# znf839 – Zinc finger protein 839, Danio rerio

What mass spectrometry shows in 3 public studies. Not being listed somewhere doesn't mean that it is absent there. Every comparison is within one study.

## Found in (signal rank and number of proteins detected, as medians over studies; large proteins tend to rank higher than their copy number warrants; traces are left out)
- embryo — rank 2400 of 7700 (1 study)
- atrium — rank 2100 of 5300 (1 study)
- ventricle — rank 2100 of 5000 (1 study)
- sperm — rank 3200 of 4700 (1 study)